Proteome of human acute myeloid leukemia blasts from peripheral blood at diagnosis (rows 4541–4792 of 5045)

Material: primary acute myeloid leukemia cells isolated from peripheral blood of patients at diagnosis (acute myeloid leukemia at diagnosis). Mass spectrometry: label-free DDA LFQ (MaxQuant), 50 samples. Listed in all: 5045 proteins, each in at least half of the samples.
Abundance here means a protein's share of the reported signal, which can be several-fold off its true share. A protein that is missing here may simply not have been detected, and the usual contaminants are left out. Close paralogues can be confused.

* TADA1 (Transcriptional adapter 1) [2.8 ppm, detected in 41 of 50]
* YIPF4 (Protein YIPF4) [2.8 ppm, detected in 39 of 50]
* CDKAL1 (Threonylcarbamoyladenosine tRNA methylthiotransferase) [2.8 ppm, detected in 39 of 50]
* NOM1 (Nucleolar MIF4G domain-containing protein 1) [2.8 ppm, detected in 40 of 50]
* EFEMP1 (EGF-containing fibulin-like extracellular matrix protein 1) [2.8 ppm, detected in 37 of 50]
* ACBD5 (Acyl-CoA-binding domain-containing protein 5) [2.8 ppm, detected in 40 of 50]
* RNF220 (E3 ubiquitin-protein ligase RNF220) [2.8 ppm, detected in 42 of 50]
* EMC4 (ER membrane protein complex subunit 4) [2.8 ppm, detected in 35 of 50]
* NVL (Nuclear valosin-containing protein-like) [2.8 ppm, detected in 40 of 50]
* CGNL1 (Cingulin-like protein 1) [2.8 ppm, detected in 28 of 50]
* SHPK (Sedoheptulokinase) [2.8 ppm, detected in 34 of 50]
* SLC35F6 (Solute carrier family 35 member F6) [2.8 ppm, detected in 37 of 50]
* CHCHD1 (Small ribosomal subunit protein mS37) [2.7 ppm, detected in 34 of 50]
* LSG1 (Large subunit GTPase 1 homolog) [2.7 ppm, detected in 38 of 50]
* DNAJB6 (DnaJ homolog subfamily B member 6) [2.7 ppm, detected in 34 of 50]
* SUSD1 (Sushi domain-containing protein 1) [2.7 ppm, detected in 43 of 50]
* ZNF148 (Zinc finger protein 148) [2.7 ppm, detected in 33 of 50]
* VPS50 (Syndetin) [2.7 ppm, detected in 39 of 50]
* CD58 (Lymphocyte function-associated antigen 3) [2.7 ppm, detected in 39 of 50]
* BECN1 (Beclin-1) [2.7 ppm, detected in 37 of 50]
* ORC2 (Origin recognition complex subunit 2) [2.7 ppm, detected in 31 of 50]
* PRIM1 (DNA primase small subunit) [2.7 ppm, detected in 30 of 50]
* NPR3 (Atrial natriuretic peptide receptor 3) [2.7 ppm, detected in 30 of 50]
* BDH2 (Dehydrogenase/reductase SDR family member 6) [2.7 ppm, detected in 34 of 50]
* ATF7 (Cyclic AMP-dependent transcription factor ATF-7) [2.7 ppm, detected in 31 of 50]
* STAU2 (Double-stranded RNA-binding protein Staufen homolog 2) [2.7 ppm, detected in 33 of 50]
* WDR4 (tRNA (guanine-N(7)-)-methyltransferase non-catalytic subunit WDR4) [2.7 ppm, detected in 31 of 50]
* UNK (RING finger protein unkempt homolog) [2.7 ppm, detected in 35 of 50]
* MRPL33 (Large ribosomal subunit protein bL33m) [2.7 ppm, detected in 32 of 50]
* TTC27 (Tetratricopeptide repeat protein 27) [2.7 ppm, detected in 35 of 50]
* CP (Ceruloplasmin) [2.7 ppm, detected in 28 of 50]
* BSDC1 (BSD domain-containing protein 1) [2.7 ppm, detected in 32 of 50]
* PCBD2 (Pterin-4-alpha-carbinolamine dehydratase 2) [2.6 ppm, detected in 27 of 50]
* ACOT1 (Acyl-coenzyme A thioesterase 1) [2.6 ppm, detected in 27 of 50]
* INPP4B (Inositol polyphosphate 4-phosphatase type II) [2.6 ppm, detected in 32 of 50]
* CDC16 (Cell division cycle protein 16 homolog) [2.6 ppm, detected in 40 of 50]
* OGFOD1 (Prolyl 3-hydroxylase OGFOD1) [2.6 ppm, detected in 30 of 50]
* TXNDC9 (Thioredoxin domain-containing protein 9) [2.6 ppm, detected in 42 of 50]
* SLC44A2 (Choline transporter-like protein 2) [2.6 ppm, detected in 39 of 50]
* KCMF1 (E3 ubiquitin-protein ligase KCMF1) [2.6 ppm, detected in 47 of 50]
* CCDC134 (Coiled-coil domain-containing protein 134) [2.6 ppm, detected in 43 of 50]
* PUDP (Pseudouridine-5'-phosphatase) [2.6 ppm, detected in 26 of 50]
* DUSP12 (Dual specificity protein phosphatase 12) [2.6 ppm, detected in 45 of 50]
* ZNF468/ZNF765/ZNF813/… (Zinc finger protein 468) [2.6 ppm, detected in 33 of 50]
* RAD9A (Cell cycle checkpoint control protein RAD9A) [2.6 ppm, detected in 41 of 50]
* S100B (Protein S100-B) [2.6 ppm, detected in 37 of 50]
* EYA3 (Protein phosphatase EYA3) [2.6 ppm, detected in 38 of 50]
* EMB (Embigin) [2.6 ppm, detected in 32 of 50]
* MIF4GD (MIF4G domain-containing protein) [2.6 ppm, detected in 26 of 50]
* RASA3 (Ras GTPase-activating protein 3) [2.6 ppm, detected in 38 of 50]
* PEX19 (Peroxisomal biogenesis factor 19) [2.6 ppm, detected in 27 of 50]
* AUH (Methylglutaconyl-CoA hydratase, mitochondrial) [2.6 ppm, detected in 26 of 50]
* PPTC7 (Protein phosphatase PTC7 homolog) [2.6 ppm, detected in 45 of 50]
* SRA1 (Steroid receptor RNA activator 1) [2.6 ppm, detected in 37 of 50]
* POP4 (Ribonuclease P protein subunit p29) [2.5 ppm, detected in 39 of 50]
* BLOC1S5 (Biogenesis of lysosome-related organelles complex 1 subunit 5) [2.5 ppm, detected in 39 of 50]
* TTC4 (Tetratricopeptide repeat protein 4) [2.5 ppm, detected in 37 of 50]
* MAU2 (MAU2 chromatid cohesion factor homolog) [2.5 ppm, detected in 35 of 50]
* MRPS26 (Small ribosomal subunit protein mS26) [2.5 ppm, detected in 32 of 50]
* CABIN1 (Calcineurin-binding protein cabin-1) [2.5 ppm, detected in 26 of 50]
* RNF170 (E3 ubiquitin-protein ligase RNF170) [2.5 ppm, detected in 39 of 50]
* RETSAT (All-trans-retinol 13,14-reductase) [2.5 ppm, detected in 38 of 50]
* RBM47 (RNA-binding protein 47) [2.5 ppm, detected in 27 of 50]
* ARMC6 (Armadillo repeat-containing protein 6) [2.5 ppm, detected in 31 of 50]
* XPA (DNA repair protein complementing XP-A cells) [2.5 ppm, detected in 42 of 50]
* AHCYL2 (Adenosylhomocysteinase 3) [2.5 ppm, detected in 29 of 50]
* TOR1AIP2 (Torsin-1A-interacting protein 2) [2.5 ppm, detected in 35 of 50]
* NFKBIB (NF-kappa-B inhibitor beta) [2.5 ppm, detected in 40 of 50]
* FHIT (Bis(5'-adenosyl)-triphosphatase) [2.5 ppm, detected in 32 of 50]
* SURF1 (Surfeit locus protein 1) [2.5 ppm, detected in 37 of 50]
* VARS2 (Valine--tRNA ligase, mitochondrial) [2.5 ppm, detected in 35 of 50]
* MICAL2 ([F-actin]-monooxygenase MICAL2) [2.5 ppm, detected in 27 of 50]
* NKAP (NF-kappa-B-activating protein) [2.5 ppm, detected in 31 of 50]
* UFSP2 (Ufm1-specific protease 2) [2.4 ppm, detected in 33 of 50]
* COX11 (Cytochrome c oxidase assembly protein COX11, mitochondrial) [2.4 ppm, detected in 38 of 50]
* ATXN2 (Ataxin-2) [2.4 ppm, detected in 36 of 50]
* CCDC137 (Coiled-coil domain-containing protein 137) [2.4 ppm, detected in 32 of 50]
* RASSF5 (Ras association domain-containing protein 5) [2.4 ppm, detected in 44 of 50]
* VIPAS39 (Spermatogenesis-defective protein 39 homolog) [2.4 ppm, detected in 37 of 50]
* DHX40 (Probable ATP-dependent RNA helicase DHX40) [2.4 ppm, detected in 45 of 50]
* LAPTM5 (Lysosomal-associated transmembrane protein 5) [2.4 ppm, detected in 39 of 50]
* PARP16 (Protein mono-ADP-ribosyltransferase PARP16) [2.4 ppm, detected in 43 of 50]
* PANK4 (4'-phosphopantetheine phosphatase) [2.4 ppm, detected in 29 of 50]
* TRAPPC11 (Trafficking protein particle complex subunit 11) [2.4 ppm, detected in 32 of 50]
* SHC1 (SHC-transforming protein 1) [2.4 ppm, detected in 32 of 50]
* KDM1B (Lysine-specific histone demethylase 2) [2.4 ppm, detected in 32 of 50]
* FDX1 (Adrenodoxin, mitochondrial) [2.4 ppm, detected in 39 of 50]
* UBE2H (Ubiquitin-conjugating enzyme E2 H) [2.4 ppm, detected in 36 of 50]
* POLE (DNA polymerase epsilon catalytic subunit A) [2.4 ppm, detected in 27 of 50]
* GZMK (Granzyme K) [2.4 ppm, detected in 37 of 50]
* PMF1 (Polyamine-modulated factor 1) [2.4 ppm, detected in 37 of 50]
* TARS3 (Threonine--tRNA ligase 2, cytoplasmic) [2.4 ppm, detected in 32 of 50]
* YIPF3 (Protein YIPF3) [2.4 ppm, detected in 29 of 50]
* PARP12 (Protein mono-ADP-ribosyltransferase PARP12) [2.4 ppm, detected in 43 of 50]
* MTMR6 (Phosphatidylinositol-3,5-bisphosphate 3-phosphatase MTMR6) [2.4 ppm, detected in 42 of 50]
* TMEM201 (Transmembrane protein 201) [2.4 ppm, detected in 33 of 50]
* RNF114 (E3 ubiquitin-protein ligase RNF114) [2.4 ppm, detected in 30 of 50]
* AVEN (Cell death regulator Aven) [2.4 ppm, detected in 44 of 50]
* MRPL34 (Large ribosomal subunit protein bL34m) [2.4 ppm, detected in 38 of 50]
* HIDE1 (Protein HIDE1) [2.4 ppm, detected in 29 of 50]
* PGM3 (Phosphoacetylglucosamine mutase) [2.4 ppm, detected in 36 of 50]
* ATP11B (Phospholipid-transporting ATPase IF) [2.4 ppm, detected in 36 of 50]
* TRIP4 (Activating signal cointegrator 1) [2.3 ppm, detected in 29 of 50]
* RBCK1 (RanBP-type and C3HC4-type zinc finger-containing protein 1) [2.3 ppm, detected in 35 of 50]
* RPF1 (Ribosome production factor 1) [2.3 ppm, detected in 33 of 50]
* GYPC (Glycophorin-C) [2.3 ppm, detected in 32 of 50]
* FASTKD5 (FAST kinase domain-containing protein 5, mitochondrial) [2.3 ppm, detected in 40 of 50]
* SMG9 (Nonsense-mediated mRNA decay factor SMG9) [2.3 ppm, detected in 30 of 50]
* FANCI (Fanconi anemia group I protein) [2.3 ppm, detected in 34 of 50]
* LRSAM1 (E3 ubiquitin-protein ligase LRSAM1) [2.3 ppm, detected in 29 of 50]
* METTL26 (Methyltransferase-like 26) [2.3 ppm, detected in 32 of 50]
* SHTN1 (Shootin-1) [2.3 ppm, detected in 39 of 50]
* SIKE1 (Suppressor of IKBKE 1) [2.3 ppm, detected in 28 of 50]
* BLOC1S4 (Biogenesis of lysosome-related organelles complex 1 subunit 4) [2.3 ppm, detected in 36 of 50]
* COG7 (Conserved oligomeric Golgi complex subunit 7) [2.3 ppm, detected in 39 of 50]
* TIMM8B (Mitochondrial import inner membrane translocase subunit Tim8 B) [2.3 ppm, detected in 39 of 50]
* TMEM38B (Trimeric intracellular cation channel type B) [2.3 ppm, detected in 38 of 50]
* AKR1D1 (Aldo-keto reductase family 1 member D1) [2.3 ppm, detected in 32 of 50]
* ARID4A (AT-rich interactive domain-containing protein 4A) [2.3 ppm, detected in 32 of 50]
* FMC1/LUC7L2 (Protein FMC1 homolog) [2.3 ppm, detected in 31 of 50]
* CCDC25 (Coiled-coil domain-containing protein 25) [2.3 ppm, detected in 25 of 50]
* SEMA4D (Semaphorin-4D) [2.3 ppm, detected in 44 of 50]
* ADO (2-aminoethanethiol dioxygenase) [2.3 ppm, detected in 25 of 50]
* PTRH1 (Peptidyl-tRNA hydrolase) [2.3 ppm, detected in 30 of 50]
* PDE6D (Retinal rod rhodopsin-sensitive cGMP 3',5'-cyclic phosphodiesterase subunit delta) [2.3 ppm, detected in 29 of 50]
* FAR1 (Fatty acyl-CoA reductase 1) [2.3 ppm, detected in 29 of 50]
* TMEM14C (Transmembrane protein 14C) [2.2 ppm, detected in 35 of 50]
* TBCC (Tubulin-specific chaperone C) [2.2 ppm, detected in 36 of 50]
* ESF1 (ESF1 homolog) [2.2 ppm, detected in 33 of 50]
* DDX28 (Probable ATP-dependent RNA helicase DDX28) [2.2 ppm, detected in 30 of 50]
* PAPSS2 (Bifunctional 3'-phosphoadenosine 5'-phosphosulfate synthase 2) [2.2 ppm, detected in 33 of 50]
* ATG5 (Autophagy protein 5) [2.2 ppm, detected in 32 of 50]
* SLC25A29 (Mitochondrial basic amino acids transporter) [2.2 ppm, detected in 32 of 50]
* ALG11 (GDP-Man:Man(3)GlcNAc(2)-PP-Dol alpha-1,2-mannosyltransferase) [2.2 ppm, detected in 43 of 50]
* VPS13A (Intermembrane lipid transfer protein VPS13A) [2.2 ppm, detected in 34 of 50]
* SBF1 (Myotubularin-related protein 5) [2.2 ppm, detected in 40 of 50]
* POLA2 (DNA polymerase alpha subunit B) [2.2 ppm, detected in 34 of 50]
* SSNA1 (Microtubule nucleation factor SSNA1) [2.2 ppm, detected in 48 of 50]
* KIN (DNA/RNA-binding protein KIN17) [2.2 ppm, detected in 41 of 50]
* GEMIN2 (Gem-associated protein 2) [2.2 ppm, detected in 37 of 50]
* CCZ1/CCZ1B (Vacuolar fusion protein CCZ1 homolog) [2.2 ppm, detected in 26 of 50]
* TPD52 (Tumor protein D52) [2.2 ppm, detected in 27 of 50]
* ISG20 (Interferon-stimulated gene 20 kDa protein) [2.2 ppm, detected in 38 of 50]
* ADCY7 (Adenylate cyclase type 7) [2.2 ppm, detected in 44 of 50]
* SLC67A1 (Solute carrier family 67 member A1) [2.2 ppm, detected in 37 of 50]
* PPP3CB (Serine/threonine-protein phosphatase 2B catalytic subunit beta isoform) [2.2 ppm, detected in 38 of 50]
* SNF8 (Vacuolar-sorting protein SNF8) [2.2 ppm, detected in 25 of 50]
* AKT2 (RAC-beta serine/threonine-protein kinase) [2.2 ppm, detected in 35 of 50]
* ATF1 (Cyclic AMP-dependent transcription factor ATF-1) [2.2 ppm, detected in 36 of 50]
* MYL9 (Myosin regulatory light polypeptide 9) [2.2 ppm, detected in 25 of 50]
* MEIS1 (Homeobox protein Meis1) [2.2 ppm, detected in 35 of 50]
* CD81 (CD81 antigen) [2.2 ppm, detected in 28 of 50]
* GALE (UDP-glucose 4-epimerase) [2.2 ppm, detected in 27 of 50]
* CD109 (CD109 antigen) [2.2 ppm, detected in 28 of 50]
* PKLR (Pyruvate kinase PKLR) [2.2 ppm, detected in 36 of 50]
* ATL1 (Atlastin-1) [2.2 ppm, detected in 29 of 50]
* AHSG (Alpha-2-HS-glycoprotein) [2.1 ppm, detected in 36 of 50]
* RXRB (Retinoic acid receptor RXR-beta) [2.1 ppm, detected in 36 of 50]
* SIGLEC5 (Sialic acid-binding Ig-like lectin 5) [2.1 ppm, detected in 33 of 50]
* PIP4K2B (Phosphatidylinositol 5-phosphate 4-kinase type-2 beta) [2.1 ppm, detected in 41 of 50]
* POLR3C (DNA-directed RNA polymerase III subunit RPC3) [2.1 ppm, detected in 25 of 50]
* GATB (Glutamyl-tRNA(Gln) amidotransferase subunit B, mitochondrial) [2.1 ppm, detected in 29 of 50]
* HLA-F (HLA class I histocompatibility antigen, alpha chain F) [2.1 ppm, detected in 30 of 50]
* TTI1 (TELO2-interacting protein 1 homolog) [2.1 ppm, detected in 35 of 50]
* MAPK9 (Mitogen-activated protein kinase 9) [2.1 ppm, detected in 36 of 50]
* PLXND1 (Plexin-D1) [2.1 ppm, detected in 26 of 50]
* ARMH3 (Armadillo-like helical domain-containing protein 3) [2.1 ppm, detected in 31 of 50]
* AURKAIP1 (Small ribosomal subunit protein mS38) [2.1 ppm, detected in 45 of 50]
* LRRC57 (Leucine-rich repeat-containing protein 57) [2.1 ppm, detected in 33 of 50]
* PSME4 (Proteasome activator complex subunit 4) [2.1 ppm, detected in 40 of 50]
* HRG (Histidine-rich glycoprotein) [2.1 ppm, detected in 37 of 50]
* SEC11C (Signal peptidase complex catalytic subunit SEC11C) [2.1 ppm, detected in 25 of 50]
* SIGLEC10 (Sialic acid-binding Ig-like lectin 10) [2.1 ppm, detected in 29 of 50]
* L3MBTL3 (Lethal(3)malignant brain tumor-like protein 3) [2.1 ppm, detected in 37 of 50]
* PSMG4 (Proteasome assembly chaperone 4) [2.1 ppm, detected in 36 of 50]
* BTD (Biotinidase) [2.1 ppm, detected in 33 of 50]
* SUPT7L (STAGA complex 65 subunit gamma) [2.1 ppm, detected in 32 of 50]
* STK3 (Serine/threonine-protein kinase 3) [2.1 ppm, detected in 37 of 50]
* TRIM26 (Tripartite motif-containing protein 26) [2.1 ppm, detected in 28 of 50]
* RSL24D1 (Probable ribosome biogenesis protein RLP24) [2.1 ppm, detected in 29 of 50]
* SLC30A1 (Proton-coupled zinc antiporter SLC30A1) [2.1 ppm, detected in 28 of 50]
* COG3 (Conserved oligomeric Golgi complex subunit 3) [2.1 ppm, detected in 29 of 50]
* UTP25 (U3 small nucleolar RNA-associated protein 25 homolog) [2 ppm, detected in 27 of 50]
* TMSB10 (Thymosin beta-10) [2 ppm, detected in 26 of 50]
* PDPK1/PDPK2P (3-phosphoinositide-dependent protein kinase 1) [2 ppm, detected in 28 of 50]
* NIN (Ninein) [2 ppm, detected in 36 of 50]
* NHLRC3 (NHL repeat-containing protein 3) [2 ppm, detected in 30 of 50]
* STK17B (Serine/threonine-protein kinase 17B) [2 ppm, detected in 33 of 50]
* FAM210A (Protein FAM210A) [2 ppm, detected in 34 of 50]
* B3GLCT (Beta-1,3-glucosyltransferase) [2 ppm, detected in 28 of 50]
* DAP (Death-associated protein 1) [2 ppm, detected in 38 of 50]
* RFK (Riboflavin kinase) [2 ppm, detected in 37 of 50]
* GNG7 (Guanine nucleotide-binding protein G(I)/G(S)/G(O) subunit gamma-7) [2 ppm, detected in 29 of 50]
* SERPINE1 (Plasminogen activator inhibitor 1) [2 ppm, detected in 37 of 50]
* TAF8 (Transcription initiation factor TFIID subunit 8) [2 ppm, detected in 37 of 50]
* MMP8 (Neutrophil collagenase) [2 ppm, detected in 34 of 50]
* MLH1 (DNA mismatch repair protein Mlh1) [2 ppm, detected in 40 of 50]
* MRPS33 (Small ribosomal subunit protein mS33) [2 ppm, detected in 33 of 50]
* LRG1 (Leucine-rich alpha-2-glycoprotein) [2 ppm, detected in 38 of 50]
* ACACA (Acetyl-CoA carboxylase 1) [2 ppm, detected in 32 of 50]
* COG2 (Conserved oligomeric Golgi complex subunit 2) [1.9 ppm, detected in 29 of 50]
* PALM2AKAP2 (PALM2-AKAP2 fusion protein) [1.9 ppm, detected in 32 of 50]
* OARD1 (ADP-ribose glycohydrolase OARD1) [1.9 ppm, detected in 32 of 50]
* MORC2 (ATPase MORC2) [1.9 ppm, detected in 29 of 50]
* PRORP (Mitochondrial ribonuclease P catalytic subunit) [1.9 ppm, detected in 28 of 50]
* SLC11A1 (Natural resistance-associated macrophage protein 1) [1.9 ppm, detected in 28 of 50]
* TOM1L2 (TOM1-like protein 2) [1.9 ppm, detected in 38 of 50]
* ZNF800 (Zinc finger protein 800) [1.9 ppm, detected in 38 of 50]
* F8A1 (40-kDa huntingtin-associated protein) [1.9 ppm, detected in 28 of 50]
* ZMYND11 (Zinc finger MYND domain-containing protein 11) [1.9 ppm, detected in 33 of 50]
* MED21 (Mediator of RNA polymerase II transcription subunit 21) [1.9 ppm, detected in 40 of 50]
* PHF10 (PHD finger protein 10) [1.9 ppm, detected in 34 of 50]
* SMAP1 (Stromal membrane-associated protein 1) [1.9 ppm, detected in 27 of 50]
* POP7 (Ribonuclease P protein subunit p20) [1.9 ppm, detected in 30 of 50]
* TM7SF3 (Transmembrane 7 superfamily member 3) [1.9 ppm, detected in 33 of 50]
* PLXNC1 (Plexin-C1) [1.9 ppm, detected in 31 of 50]
* CIZ1 (Cip1-interacting zinc finger protein) [1.9 ppm, detected in 25 of 50]
* AFG2A (ATPase family gene 2 protein homolog A) [1.9 ppm, detected in 40 of 50]
* MYL4 (Myosin light chain 4) [1.9 ppm, detected in 30 of 50]
* MFAP4 (Microfibril-associated glycoprotein 4) [1.9 ppm, detected in 31 of 50]
* MOB2 (MOB kinase activator 2) [1.9 ppm, detected in 32 of 50]
* ASAP2 (Arf-GAP with SH3 domain, ANK repeat and PH domain-containing protein 2) [1.9 ppm, detected in 47 of 50]
* TAF7 (Transcription initiation factor TFIID subunit 7) [1.9 ppm, detected in 42 of 50]
* UQCC4 (Ubiquinol-cytochrome c reductase complex assembly factor 4) [1.9 ppm, detected in 29 of 50]
* ALG3 (Dol-P-Man:Man(5)GlcNAc(2)-PP-Dol alpha-1,3-mannosyltransferase) [1.8 ppm, detected in 38 of 50]
* ABCC4 (ATP-binding cassette sub-family C member 4) [1.8 ppm, detected in 35 of 50]
* ICMT (Protein-S-isoprenylcysteine O-methyltransferase) [1.8 ppm, detected in 43 of 50]
* RMND1 (Required for meiotic nuclear division protein 1 homolog) [1.8 ppm, detected in 36 of 50]
* PDRG1 (p53 and DNA damage-regulated protein 1) [1.8 ppm, detected in 26 of 50]
* CFAP298 (Cilia- and flagella-associated protein 298) [1.8 ppm, detected in 35 of 50]
* GTF2A1 (Transcription initiation factor IIA subunit 1) [1.8 ppm, detected in 37 of 50]
* ARHGAP6 (Rho GTPase-activating protein 6) [1.8 ppm, detected in 43 of 50]
* STEAP3 (Metalloreductase STEAP3) [1.8 ppm, detected in 38 of 50]
* TFB1M (Dimethyladenosine transferase 1, mitochondrial) [1.8 ppm, detected in 43 of 50]
* FN3K (Fructosamine-3-kinase) [1.8 ppm, detected in 28 of 50]
* LRRC41 (Leucine-rich repeat-containing protein 41) [1.8 ppm, detected in 36 of 50]
* TESC (Calcineurin B homologous protein 3) [1.8 ppm, detected in 33 of 50]
* TJP2 (Tight junction protein 2) [1.8 ppm, detected in 31 of 50]
* THG1L (Probable tRNA(His) guanylyltransferase) [1.8 ppm, detected in 35 of 50]
* UGCG (Ceramide glucosyltransferase) [1.8 ppm, detected in 41 of 50]
* AP5B1 (AP-5 complex subunit beta-1) [1.8 ppm, detected in 40 of 50]
* PCTP (Phosphatidylcholine transfer protein) [1.8 ppm, detected in 27 of 50]
* RALGAPA2 (Ral GTPase-activating protein subunit alpha-2) [1.8 ppm, detected in 36 of 50]
* CTNNA1 (Catenin alpha-1) [1.8 ppm, detected in 33 of 50]
* DEPTOR (DEP domain-containing mTOR-interacting protein) [1.8 ppm, detected in 31 of 50]
* ALG8 (Dolichyl pyrophosphate Glc1Man9GlcNAc2 alpha-1,3-glucosyltransferase) [1.8 ppm, detected in 26 of 50]
* TRAF6 (TNF receptor-associated factor 6) [1.8 ppm, detected in 31 of 50]
* SNX9 (Sorting nexin-9) [1.8 ppm, detected in 30 of 50]
* EIF4EBP1 (Eukaryotic translation initiation factor 4E-binding protein 1) [1.8 ppm, detected in 26 of 50]
* PDE5A (cGMP-specific 3',5'-cyclic phosphodiesterase) [1.8 ppm, detected in 32 of 50]
* ENDOG (Endonuclease G, mitochondrial) [1.8 ppm, detected in 30 of 50]
* RAB2B (Ras-related protein Rab-2B) [1.7 ppm, detected in 38 of 50]